# Proteins captured by pyridoxal probe PL10 in live Staphylococcus aureus USA300 lacking PLP synthesis, compared with DMSO

This S. aureus USA300 strain has a transposon insertion in pdxS, leaving it unable to synthesise pyridoxal phosphate (PLP), so it takes up pyridoxal and its analogues from the medium. Cells were incubated for 2 h with PL10, an alkyne-tagged pyridoxal analogue, or with DMSO. Inside the cell the probe is phosphorylated and bound by PLP-dependent enzymes. The probe-protein links were then fixed by borohydride reduction, clicked to biotin and pulled down on avidin beads.

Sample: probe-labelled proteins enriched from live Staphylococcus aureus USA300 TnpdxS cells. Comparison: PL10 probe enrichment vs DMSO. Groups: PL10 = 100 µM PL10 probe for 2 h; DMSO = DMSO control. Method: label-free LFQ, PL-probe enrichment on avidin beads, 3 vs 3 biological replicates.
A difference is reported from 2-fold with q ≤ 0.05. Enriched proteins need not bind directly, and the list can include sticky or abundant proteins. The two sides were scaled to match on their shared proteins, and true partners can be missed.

Of 895 proteins tested, 31 were enriched.

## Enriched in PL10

| gene name | protein | fold | q |
| --- | --- | --- | --- |
| chdC | Coproheme decarboxylase | 130× | 6e-10 |
| SAUSA300_1082 | Pyridoxal phosphate homeostasis protein | 54× | 0.002 |
| SAUSA300_1304 | VOC domain-containing protein | 47× | 0.0002 |
| ilvE | Branched-chain-amino-acid aminotransferase | 18× | 2e-09 |
| SAUSA300_2631 | Putative N-acetyltransferase | 12× | 3e-06 |
| SAUSA300_2209 | N-acetyltransferase domain-containing protein | 12× | 7e-05 |
| crtP | 4,4'-diaponeurosporene oxygenase | 12× | 9e-05 |
| SAUSA300_0458 | Orn/Lys/Arg decarboxylase | 11× | 4e-05 |
| serA | D-3-phosphoglycerate dehydrogenase | 8.5× | 0.01 |
| guaB | Inosine-5'-monophosphate dehydrogenase | 4.4× | 1e-06 |
| icd | Isocitrate dehydrogenase | 4.2× | 2e-06 |
| SAUSA300_0668 | Uncharacterized protein | 3.7× | 0.03 |
| folC | Folylpolyglutamate synthase | 3.2× | 0.0003 |
| SAUSA300_1070 | Acetyltransferase, GNAT family | 3× | 0.01 |
| panE | 2-dehydropantoate 2-reductase | 2.8× | 0.01 |
| SAUSA300_0688 | Oxidoreductase, aldo/keto reductase family | 2.5× | 4e-05 |
| rpsU | Small ribosomal subunit protein bS21 | 2.4× | 0.03 |
| SAUSA300_0785 | Acetyltransferase, GNAT family | 2.4× | 0.01 |
| rplI | Large ribosomal subunit protein bL9 | 2.4× | 0.002 |
| SAUSA300_1911 | ABC transporter, ATP-binding protein | 2.3× | 0.0008 |
| SAUSA300_0912 | Enoyl-[acyl-carrier-protein] reductase | 2.3× | 0.01 |
| SAUSA300_0952 | Aminotransferase | 2.3× | 6e-05 |
| SAUSA300_2462 | Putative NAD(P)H nitroreductase SAUSA300_2462 | 2.3× | 0.0003 |
| recA | Protein RecA | 2.3× | 0.006 |
| SAUSA300_2447 | DUF2188 domain-containing protein | 2.2× | 0.02 |
| pdp | Pyrimidine-nucleoside phosphorylase | 2.2× | 0.002 |
| SAUSA300_0992 | Putative lipoprotein | 2.1× | 0.03 |
| SAUSA300_0173 | DUF4242 domain-containing protein | 2.1× | 0.003 |

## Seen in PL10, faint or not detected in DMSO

| symbol | name | replicates detected |
| --- | --- | --- |
| dapA | 4-hydroxy-tetrahydrodipicolinate synthase | 3/3 |
| alr2 | Alanine racemase | 3/3 |
| SAUSA300_0039 | DUF927 domain-containing protein | 3/3 |

The heme-pathway enzyme coproheme decarboxylase ChdC is the most strongly captured protein, although it is not a known PLP enzyme. Next come the YggS-type PLP homeostasis protein, a VOC-domain protein and PLP-dependent enzymes such as IlvE, an ornithine/lysine/arginine decarboxylase and aminotransferases. Some weaker hits are enzymes that do not use PLP, such as GNAT acetyltransferases, IMP dehydrogenase and isocitrate dehydrogenase, which may bind the probe off-target.